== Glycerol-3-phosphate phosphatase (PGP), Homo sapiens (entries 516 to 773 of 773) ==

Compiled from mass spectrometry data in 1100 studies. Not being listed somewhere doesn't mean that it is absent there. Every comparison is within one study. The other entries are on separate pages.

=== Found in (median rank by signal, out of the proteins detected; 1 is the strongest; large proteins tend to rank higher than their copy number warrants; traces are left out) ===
WaGa cells (Homo sapiens with Merkel cell polyomavirus) — no. 2200 of 4000 (1 study)
A673 cells — no. 2700 of 5900 (2 studies, 1600 to 3800)
skeletal muscle myotubes — no. 2100 of 3400 (2 studies, 2000 to 2100)
SK-N-BE(2) cells (Homo sapiens with Human alphaherpesvirus 3) — no. 2600 of 5600 (1 study)
bladder cancer cell lines — no. 2500 of 4900 (1 study)
pancreatic ductal adenocarcinoma xenograft (Homo sapiens with Mus musculus) — no. 1900 of 2800 (1 study)
medulloblastoma — no. 3100 of 7700 (2 studies, 2700 to 3500)
gastric cancer cell lines — no. 3100 of 7500 (1 study)
RPTEC/TERT1 cells — no. 2100 of 3300 (2 studies, 1700 to 2400)
skin-derived mast cells — no. 2300 of 4100 (1 study)
NCI-H660 cells — no. 3500 of 9500 (1 study)
SeAx cells — no. 2100 of 3500 (1 study)
brown adipocytes — no. 2000 of 3100 (1 study)
peripheral blood mononuclear cells — no. 2800 of 5900 (5 studies, 1500 to 4100)
CD34+ hematopoietic stem/progenitor cells — no. 3000 of 7000 (1 study)
chronic lymphocytic leukemia cells — no. 2300 of 4000 (2 studies)
UPMM2 cells — no. 2000 of 3000 (1 study)
thyroid gland — no. 2300 of 4000 (1 study)
neuroblastoma cells — no. 2200 of 3800 (1 study)
pancreatic tumor — no. 3300 of 8200 (2 studies, 2300 to 4300)
enteroids — no. 2900 of 6300 (1 study)
double-positive cells — no. 2800 of 5800 (1 study)
bone marrow mesenchymal progenitor cells — no. 2100 of 3500 (1 study)
colorectal tumor — no. 2900 of 6100 (3 studies, 2500 to 3600)
HFF-1 cells (Homo sapiens with Human betaherpesvirus 5) — no. 2600 of 5100 (1 study)
kidney — no. 2400 of 4500 (3 studies, 2000 to 3100)
WPMY-1 cells — no. 2000 of 3100 (1 study)
NCI-H838 cells — no. 2100 of 3100 (1 study)
AML blasts — no. 2800 of 5800 (2 studies, 2600 to 3000)
OKF6/TERT1 cells — no. 2400 of 4100 (1 study)
JJN-3 cells — no. 3400 of 8400 (1 study)
adrenal gland — no. 2800 of 5600 (2 studies, 2300 to 3200)
muscle-tendon tissue — no. 2000 of 3000 (1 study)
neurons — no. 2800 of 5800 (1 study)
HFFF2 cells (Homo sapiens with Human betaherpesvirus 5) — no. 3100 of 6800 (1 study)
memory T cells — no. 2800 of 5500 (1 study)
SK-HEP-1 cells — no. 2200 of 3600 (1 study)
glioblastoma stem cells — no. 2200 of 3400 (1 study)
Ewing sarcoma cells — no. 3200 of 7300 (1 study)
cardiac microtissue — no. 2100 of 3300 (1 study)
BT-549 cells — no. 2900 of 5900 (4 studies, 1700 to 3100)
temporal cortex — no. 2400 of 4300 (1 study)
SW1990 cells — no. 3100 of 7000 (1 study)
THP-1 macrophages (Homo sapiens with Vaccinia virus) — no. 3200 of 7200 (1 study)
NCI-H1568 cells — no. 3200 of 7200 (1 study)
HepAD38 cells — no. 2500 of 4400 (1 study)
bronchial epithelial cells (Homo sapiens with Severe acute respiratory syndrome-related coronavirus) — no. 2800 of 5400 (1 study)
kidney cortex — no. 3000 of 6200 (1 study)
bronchial epithelial cells (Homo sapiens with Severe acute respiratory syndrome coronavirus 2) — no. 2800 of 5400 (1 study)
esophagus — no. 2900 of 5900 (2 studies, 1800 to 4100)
451Lu cells — no. 2400 of 4000 (1 study)
SK-N-SH cells (Homo sapiens with Japanese encephalitis virus) — no. 2200 of 3200 (1 study)
transplanted colon organoids — no. 3100 of 6700 (1 study)
trophectoderm stem cells — no. 2100 of 3000 (1 study)
HCC1937 cells — no. 2400 of 4100 (1 study)
SK-N-SH cells (Homo sapiens with Severe acute respiratory syndrome coronavirus 2) — no. 2600 of 4600 (1 study)
OVCAR-3 cells — no. 3600 of 8700 (2 studies, 2200 to 5000)
PeTa cells — no. 2300 of 3700 (1 study)
KBM-7 cells — no. 3300 of 7500 (1 study)
TEX cells — no. 3200 of 6800 (1 study)
colon — no. 2600 of 4400 (5 studies, 1700 to 3600)
tumor pericytes — no. 2900 of 5600 (1 study)
HaCaT cells (Homo sapiens with Human alphaherpesvirus 1) — no. 3000 of 5800 (1 study)
HPNE cells — no. 2700 of 4900 (1 study)
intermediate monocytes — no. 2500 of 4100 (1 study)
HT-1080 cells — no. 2800 of 5000 (5 studies, 1600 to 2900)
fibroblasts — no. 3200 of 6800 (5 studies, 1700 to 4000)
KCNR cells — no. 3700 of 8700 (1 study)
UM-UC-3 cells — no. 2800 of 5200 (1 study)
astrocytes — no. 2700 of 4800 (2 studies, 1600 to 3800)
pancreatic cancer cell lines — no. 2300 of 3500 (1 study)
HBEC3-KT cells — no. 2700 of 4600 (1 study)
nasal epithelium ALI culture — no. 2600 of 4300 (1 study)
diffuse intrinsic pontine glioma cells — no. 2400 of 3800 (1 study)
limbal epithelial stem cells — no. 2500 of 4100 (1 study)
occipital artery — no. 2600 of 4200 (1 study)
iPSC-derived astrocytes (Homo sapiens with JC polyomavirus) — no. 3400 of 7600 (1 study)
bone marrow mesenchymal stem cells — no. 3300 of 7100 (1 study)
DKFZ-BT66 cells — no. 3000 of 5700 (1 study)
LGG275 astrocytoma cells — no. 2900 of 5300 (1 study)
iPSC-derived endothelial cells — no. 3300 of 6700 (1 study)
143B cells — no. 2700 of 4500 (1 study)
nasal epithelium ALI culture (Homo sapiens with Severe acute respiratory syndrome coronavirus 2) — no. 2600 of 4300 (1 study)
liver sinusoidal endothelial cells — no. 3300 of 6800 (1 study)
peripheral blood leukemia cells — no. 3000 of 5600 (3 studies, 2800 to 3200)
HPAF-II cells — no. 2900 of 4900 (1 study)
articular chondrocytes — no. 3500 of 7200 (1 study)
hepatocytes — no. 2700 of 4300 (2 studies, 2600 to 2700)
coronary artery smooth muscle cells — no. 2500 of 3800 (1 study)
HSMM-C3 cells — no. 2600 of 4100 (1 study)
naive T cells — no. 3000 of 5400 (1 study)
pluripotent stem cell-derived neurons — no. 2700 of 4100 (1 study)
tonsil — no. 3000 of 5000 (1 study)
valve interstitial cells — no. 3600 of 7600 (1 study)
giant cell tumor of bone cells — no. 3500 of 7000 (1 study)
liver spheroids — no. 3200 of 5900 (1 study)
osteoblasts — no. 3500 of 7100 (1 study)
BT-20 cells — no. 3300 of 6000 (2 studies, 2500 to 4000)
pancreatic islets — no. 3100 of 5200 (2 studies, 2400 to 3700)
meibomian gland carcinoma cells — no. 2600 of 3800 (1 study)
Burkitt lymphoma tumor — no. 3000 of 4900 (1 study)
ovarian carcinoma — no. 2900 of 4400 (1 study)
liver — no. 3000 of 4800 (12 studies, middle half 2600 to 3300)
CD4+ T cells — no. 3800 of 7700 (2 studies, 2600 to 5100)
PEO1 cells — no. 3400 of 6300 (1 study)
iPSC-derived cardiac cells — no. 3600 of 6800 (1 study)
iPSC-derived retinal pigment epithelium — no. 3800 of 7600 (1 study)
lung tumor — no. 3700 of 6800 (2 studies, 3000 to 4300)
breast — no. 3600 of 6600 (2 studies, 2900 to 4300)
D283 Med cells — no. 4400 of 9600 (1 study)
DKFZ-BT40 cells — no. 3400 of 5600 (1 study)
cortical organoids — no. 3200 of 4900 (3 studies, 3100 to 3800)
midbrain organoids — no. 3600 of 6300 (1 study)
HFFF2 cells — no. 3700 of 6700 (1 study)
peripheral blood AML blasts — no. 3400 of 5500 (1 study)
high-grade glioma — no. 3200 of 4600 (1 study)
colon mucosa — no. 3300 of 4900 (1 study)
fibroblasts (Homo sapiens with Murine respirovirus) — no. 4000 of 7300 (1 study)
SCaBER cells — no. 3500 of 5400 (1 study)
HEL cells — no. 3600 of 5500 (1 study)
MRC-5 cells (Homo sapiens with Simian adenovirus Y25 with Severe acute respiratory syndrome coronavirus 2) — no. 3700 of 5900 (1 study)
KYSE-270 cells — no. 4500 of 8300 (1 study)
MRC-5 cells — no. 3800 of 5900 (1 study)
astrocytes (Homo sapiens with Severe acute respiratory syndrome coronavirus 2) — no. 3700 of 5600 (1 study)
OV231 cells — no. 4400 of 7200 (1 study)
astrocytes (Homo sapiens with Human immunodeficiency virus 1 with Severe acute respiratory syndrome coronavirus 2) — no. 3900 of 5600 (1 study)
Flp-In T-REx 293 cells — no. 4900 of 8300 (1 study)
fibroblasts (Homo sapiens with Human betaherpesvirus 5) — no. 4400 of 6900 (1 study)
T-ALL cells — no. 4600 of 7500 (1 study)
K029A cells — no. 4600 of 6600 (1 study)

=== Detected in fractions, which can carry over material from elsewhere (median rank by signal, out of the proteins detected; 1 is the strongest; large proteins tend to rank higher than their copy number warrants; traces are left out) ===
MHCC97L cells, culture medium — no. 170 of 1100 (1 study)
LS1034 cells, culture medium — no. 460 of 5700 (1 study)
retina, lysis buffer extract — no. 510 of 4400 (1 study)
SW480 cells, culture medium — no. 630 of 5100 (1 study)
MCF7 cells, extracellular vesicles — no. 580 of 2600 (1 study)
retina, RIPA buffer extract — no. 770 of 4600 (1 study)
K562 cells, NP-40-soluble fraction — no. 840 of 5400 (1 study)
hippocampus, lysis buffer extract — no. 800 of 4300 (1 study)
HEK293F cells, cytoplasm — no. 930 of 5700 (1 study)
THP-1 cells, culture medium — no. 540 of 2000 (1 study)
HEK293F cells, cytosol — no. 690 of 2900 (1 study)
HEK293 cells, culture medium — no. 660 of 2500 (1 study)
LoVo cells, culture medium — no. 610 of 2100 (1 study)
angular gyrus, sarkosyl-insoluble fraction — no. 840 of 4000 (1 study)
foreskin fibroblasts, cytoplasm — no. 1100 of 5900 (1 study)
lung cancer cell lines, culture medium — no. 920 of 4100 (1 study)
fibroblasts, cytosol (Homo sapiens with Murine respirovirus) — no. 1100 of 5900 (1 study)
IMR-90 cells, soluble fraction — no. 1300 of 7100 (1 study)
fibroblasts, cytosol — no. 1200 of 6100 (1 study)
colorectal cancer cell lines, culture medium — no. 1000 of 4100 (1 study)
MDA-MB-231 cells, cytosol — no. 1100 of 4200 (1 study)
HEK293 cells, soluble fraction — no. 1200 of 4200 (1 study)
pancreatic cancer cell lines, culture medium — no. 1200 of 4100 (1 study)
cancer-associated fibroblasts, culture medium — no. 1200 of 4100 (1 study)
IMR-90 cells, insoluble fraction — no. 1600 of 7300 (1 study)
Huh7 cells, cytoplasm — no. 1500 of 5700 (1 study)
engineered vascular tissue, soluble extract — no. 1800 of 8100 (1 study)
HBEC34-KT cells, culture medium — no. 1500 of 5000 (1 study)
engineered vascular tissue, ECM-enriched extract (guanidine) — no. 1800 of 7800 (1 study)
naive pluripotent stem cells, chromatin — no. 1600 of 5600 (1 study)
spinal cord, synaptoneurosomes — no. 1600 of 5500 (1 study)

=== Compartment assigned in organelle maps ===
cytosol — U2OS cells, NCI-H2009 cells, Flp-In 293 cells, HEK293 cells, iNeurons, iPSC-CMs, CFBE41o- cells, A549 cells

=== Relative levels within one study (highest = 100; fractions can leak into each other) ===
haematopoietic and lymphoid cancer cell lines 100, autonomic ganglia cancer cell lines 68, endometrium cancer cell lines 64, large intestine cancer cell lines 63, down to biliary tract cancer cell lines 24
SK-BR-3 cells 100, LCC2 cells 96, MCF7 cells 77, HCC70 cells 72, down to HCC1187 cells 56
MDA-MB-453 cells 100, HCC1937 cells 64, BT-549 cells 55, MDA-MB-468 cells 54, down to HCC1599 cells 44
Caki-2 cells 100, ACHN cells 51, A-498 cells 42, Caki-1 cells 39, down to ECRF24 cells 38
MM1 cells 100, PL-21 cells 98, OCI-AML3 cells 97, MM6 cells 96, down to Kasumi-1 cells 30
SK-MEL-1 cells 100, G-361 cells 83, SK-MEL-3 cells 65, SH-4 cells 60, down to RPMI-7951 cells 35
TT cells 100, COR-L24 cells 57, SU.86.86 cells 55, KYSE-270 cells 18
HuH-1 cells 100, HLF cells 93, HLE cells 85, PLC/PRF/5 cells 83, down to HepG2 cells 35
MCF7 cells 100, K562 cells 68, NCI-H1975 cells 65, NCI-H2030 cells 56, down to LPS141 cells 41
Panc 10.05 cells 100, MIA PaCa-2 cells 79, PANC-1 cells 71, AsPC-1 cells 68, down to SW1990 cells 41
HuH-1 cells 100, HLF cells 93, HLE cells 85, PLC/PRF/5 cells 83, down to HepG2 cells 34
NCI-H1975 cells culture medium 100, NCI-H1437 cells culture medium 93, NCI-H23 cells culture medium 50
PANC-1 cells 100, PANC-1 and stellate cell co-culture 83, pancreatic stellate cells 21
A2780 cells 100, IGROV1 cells 78, JHOC-5 cells 62, SK-OV-3 cells 55, down to OVSAHO cells 35
fractions of neural stem cells: cytosol 100, whole 81, nucleus 19
K562 cells 100, NOMO-1 cells 93, MOLM-16 cells 40
fractions of MDA-MB-231 cells: motile vesicles 100, large extracellular vesicles 94, blebbisomes 72, small extracellular vesicles 19

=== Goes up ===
human 22Rv1 prostate cancer cells; PeS-9 (4 µM, 48 h) vs DMSO vehicle: 1.7-fold (n=3)
human 22Rv1 prostate cancer cells vs human RWPE-1 benign prostate epithelial cells; 22Rv1 prostate cancer cells vs benign RWPE-1 cells, both in MEM: 1.9-fold (n=3)
adrenal gland tissue from children; adrenocortical tumour vs normal adrenal tissue: 1.9-fold (n=32)
primary B cells isolated from human peripheral blood and cultured; EBV infection (7 days) vs uninfected: 1.4-fold (n=3)
primary B cells isolated from human peripheral blood and cultured; EBV infection (14 days) vs uninfected: 1.5-fold (n=3)
primary B cells isolated from human peripheral blood and cultured; EBV infection (28 days) vs uninfected: 1.4-fold (n=3)
surgically resected breast tissue from patients with triple-negative breast cancer; triple-negative breast tumor vs matched adjacent non-tumor tissue: 1.6-fold (n=9)
human Calu-3 cells; SARS-CoV-2 infection (24 h) vs mock: 1.8-fold (n=3)
adipocytes differentiated in culture from stromal vascular fraction cells of human subcutaneous adipose tissue; rosiglitazone vs solvent control: 2.3-fold (n=7)
CD34-positive hematopoietic stem cells from mobilized peripheral blood of healthy donors, expanded in vitro; 14 days on 2D polystyrene vs day 0: 1.6-fold (n=4)
CD34-positive hematopoietic stem cells from mobilized peripheral blood of healthy donors, expanded in vitro; 14 days on 3D PDMS scaffolds vs day 0: 2-fold (n=4)
human imBMEP-A immortalized bone marrow erythroid progenitor cells; day 7 vs day 0 of differentiation: 1.8-fold (n=8)
day-12 induced neurons derived from human H9 embryonic stem cells; FAM134A/C double knockout vs wild type: 1.4-fold (n=3)
day-12 induced neurons derived from human H9 embryonic stem cells; FAM134A/B/C triple knockout vs wild type: 1.6-fold (n=3)
day-12 induced neurons derived from human H9 embryonic stem cells; FAM134A/B/C and TEX264 quadruple knockout vs wild type: 1.5-fold (n=3)
day-12 induced neurons derived from human H9 embryonic stem cells; FAM134A/B/C, TEX264 and CCPG1 quintuple knockout vs wild type: 2.3-fold (n=3); this study has 2 more such comparisons
human induced pluripotent stem cells 201B7 vs human dermal fibroblasts HDF1388 in culture; iPSC 201B7 vs parental dermal fibroblasts: 1.6-fold (n=3)
lysosomes isolated by Lyso-IP from human K562 CRISPRi cells (total lysosomal extract); ATP6V1E1 knockdown vs non-targeting control: 1.6-fold (n=3)
adjacent non-tumour kidney tissue from patients with chromophobe renal cell carcinoma; chromophobe renal cell carcinoma tumour vs adjacent healthy kidney tissue: 3.9-fold (n=10)
liver tissue of hepatocellular carcinoma patients; hepatocellular carcinoma tumor vs matched adjacent non-tumor tissue: 1.9-fold (n=8)
human LNCaP prostate cancer cells vs human RWPE-1 benign prostate epithelial cells; LNCaP prostate cancer cells vs benign RWPE-1 cells, both in MEM: 2-fold (n=3)
human MDA-MB-231 breast cancer cells; palbociclib (7 days) vs DMSO, serum-free medium for the last 24 h: 1.4-fold (n=3)
serum-free culture medium of human MDA-MB-231 breast cancer cells; palbociclib (7 days) vs DMSO: 1.5-fold (n=3)
primary human myotubes differentiated in culture from skeletal muscle myoblasts in serum-free medium; day 10 vs day 1 of differentiation, with IGF1: 1.6-fold (n=4)
human RPE1 cells arrested in G1 with palbociclib; palbociclib alone (enlarged) vs palbociclib plus Torin1 for 6 days: 1.5-fold (n=3)
human RPE1 cells arrested in G1 with palbociclib; enlarged cells vs contact-inhibited cells, both in palbociclib for 6 days: 1.4-fold (n=3)
sonicate fluid from arthroplasty components removed at revision surgery from people; periprosthetic joint infection vs non-infectious arthroplasty failure: 1.7-fold (n=24)
post-mortem middle temporal lobe grey matter from human donors; early-onset Alzheimer's disease vs age-matched cognitively unimpaired younger controls: 1.8-fold (n=11)
human thymus tissue; type B3 thymoma vs type A thymoma: 4.9-fold (n=5)
human WERI-RB1 retinoblastoma cells; etoposide-resistant WERI-ETOR vs parental WERI-RB1: 2-fold (n=5)

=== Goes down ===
migrasomes purified from human 786-O renal carcinoma cells; ITM2B knockdown vs control: 1.9-fold (n=3)
human A549 lung carcinoma cells; PRDX6 knockdown vs control siRNA, both with 4 Gy ionizing radiation: 1.7-fold (n=3)
human neocortex-derived neuroepithelial stem cell cultures; 30 days of differentiation vs undifferentiated stem cells: 2.9-fold (n=3)
human neocortex-derived neuroepithelial stem cell cultures; 60 days of differentiation vs undifferentiated stem cells: 4.3-fold (n=3)
human neocortex-derived neuroepithelial stem cell cultures; 90 days of differentiation vs undifferentiated stem cells: 3.3-fold (n=3)
human neocortex-derived neuroepithelial stem cell cultures; 120 days of differentiation vs undifferentiated stem cells: 3.7-fold (n=2)
human HCC827 lung adenocarcinoma cells; gefitinib-resistant HCC827/GR vs parental HCC827: 1.7-fold (n=3)
left ventricular myocardium of adult women; non-peripartum cardiomyopathy vs healthy donors: 1.4-fold (n=4)
human HFFF-TERT fibroblasts; MG132 (from 2 h after infection) vs no MG132, in vaccinia virus infection at 12 h: 1.3-fold (n=3)
human HL-60 acute myeloid leukemia cells; venetoclax-azacitidine resistant subline vs parental: 1.6-fold (n=4)
human hiPSC-derived Ngn2-induced neurons vs human hiPSCs; Ngn2-induced neurons (18 days) vs hiPSCs: 2.2-fold (n=2)
H9 human embryonic stem cells differentiating into induced neurons by NGN2 induction; day 4 vs day 0 of neuronal differentiation: 1.4-fold (n=2)
H9 human embryonic stem cells differentiating into induced neurons by NGN2 induction; day 6 vs day 0 of neuronal differentiation: 1.7-fold (n=2)
H9 human embryonic stem cells differentiating into induced neurons by NGN2 induction; day 8 vs day 0 of neuronal differentiation: 1.5-fold (n=2)
H9 human embryonic stem cells differentiating into induced neurons by NGN2 induction; day 10 vs day 0 of neuronal differentiation: 1.5-fold (n=2)
H9 human embryonic stem cells differentiating into induced neurons by NGN2 induction; day 12 vs day 0 of neuronal differentiation: 1.5-fold (n=2)
human iPSC-derived NGN2-induced glial-free excitatory neurons (igNeurons) differentiated from iPSCs; 9 days of differentiation vs undifferentiated iPSCs: 3.2-fold (n=3)
human iPSC-derived NGN2-induced glial-free excitatory neurons (igNeurons) differentiated from iPSCs; day 40 neurons vs undifferentiated iPSCs: 2.8-fold (n=3)
human KOLF2.1J iPSCs differentiated into neurons in culture; day 7 of neuronal differentiation vs undifferentiated iPSCs: 1.7-fold (n=5)
human KOLF2.1J iPSCs differentiated into neurons in culture; day 14 of neuronal differentiation vs undifferentiated iPSCs: 1.6-fold (n=5)
human Ff-I01 iPSCs differentiated into hepatocyte-like cells in 2D culture; day 7 of differentiation vs day 0 iPSCs: 2.5-fold (n=3)
human Ff-I01 iPSCs differentiated into hepatocyte-like cells in 2D culture; day 9 of differentiation vs day 0 iPSCs: 1.6-fold (n=3)
human Ff-I01 iPSCs differentiated into hepatocyte-like cells in 2D culture; day 11 of differentiation vs day 0 iPSCs: 1.7-fold (n=3)
human Ff-I01 iPSCs differentiated into hepatocyte-like cells in 2D culture; day 13 of differentiation vs day 0 iPSCs: 1.5-fold (n=3)
human jejunal enteroids derived from adult stem cells; apical-out suspension culture vs Matrigel culture, both in differentiation medium for 6 days: 1.6-fold (n=4)
formalin-fixed paraffin-embedded liver tissue from patients with hepatocellular carcinoma; lymphocyte-rich hepatocellular carcinoma vs adjacent normal tissue: 1.6-fold (n=13)
MM134 human lobular carcinoma cell xenograft tumours grown intraductally in mouse mammary glands; ovariectomy with vehicle vs intact mice with vehicle: 1.7-fold (n=5)
human ReNcell neural stem cells differentiated into neurons; day 8 vs day 0 of neuronal induction, 3D culture: 1.9-fold (n=2)
human ReNcell neural stem cells differentiated into neurons; day 18 vs day 0 of neuronal induction, 3D culture: 2.9-fold (n=2)
human SW620 colorectal adenocarcinoma cells; Pladienolide B (1.5 nM, 48 h) vs untreated: 1.3-fold (n=3)
PMA-differentiated human THP-1 macrophages vs human THP-1 cells; PMA-differentiated M0 macrophages vs undifferentiated THP-1 monocytes: 1.6-fold (n=3)
human U1 promonocytic cells latently infected with HIV-1; prostratin vs untreated: 1.3-fold (n=3)
human UM-Chor1 chordoma cells expressing Cas9; TBXT-inhibiting DARPin D4 vs control DARPin E3_5, both with non-targeting sgRNA: 1.7-fold (n=3)

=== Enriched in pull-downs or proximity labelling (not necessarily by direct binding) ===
anti-FLAG pull-downs from human 293 cells transfected with FLAG-AK2 vs anti-FLAG pull-downs from human 293 cells transfected with empty vector; FLAG-AK2 pull-down vs empty vector pull-down, both SDA crosslinked in cells: 3-fold (n=3)
GFP-Trap pull-downs from human HEK-293 T-REx Flp-In cells; GFP-METTL9 pull-down vs GFP alone: 13-fold (n=3)
streptavidin pull-downs of biotinylated proteins from live human HEK293T cells expressing APEX2 constructs; APEX2-lamin A fusion vs free APEX2: 2.1-fold (n=4)

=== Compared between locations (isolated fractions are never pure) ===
Homo sapiens A549 cells; late vs early endosomes, infected without amphotericin B: 1.5-fold higher (n=3)
extracellular vesicles isolated by density gradient from postmortem brain tissue of individuals with Alzheimer's disease; density fraction 7 (mitochondria-enriched EVs) vs fraction 4 (endo-lysosomal-enriched EVs): 2.2-fold lower (n=8)
Homo sapiens CD4+ T cells; nucleus vs cytosol, resting cells: 4.6-fold lower (n=3)
Homo sapiens CD4+ T cells; membrane/organelle fraction vs cytosol, resting cells: 3.8-fold lower (n=3)
cortical brain tissue of healthy adult humans; isolated cerebral vessels vs bulk cortical tissue: 11-fold lower (n=4)
Homo sapiens; cultured fibroblasts vs cultured keratinocytes: 3-fold higher (n=5)
conditioned medium of human DiFi colorectal cancer cells; supermeres vs extracellular vesicle pellet, 2D culture: 7.1-fold higher (n=3)
Homo sapiens HEK293F cells; nuclear fraction vs cytoplasmic fraction: 11-fold lower (n=4)
Homo sapiens; HUVECs vs iPSCs: 2.1-fold higher (n=3)
extracellular vesicles from human MDA-MB-231 breast cancer cells; MoVes vs small EVs: 5.3-fold higher (n=3)
human neural stem cells; nucleus vs whole cell input: 3.9-fold lower (n=4)
human neural stem cells; nucleus vs cytosol: 5.3-fold lower (n=4)

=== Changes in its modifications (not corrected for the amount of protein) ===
K80 acetylation (A6NDG6): human HAP1 cells; HDAC3 knockout with catalytically inactive HDAC3 vs wild type: 1.6-fold lower (n=3)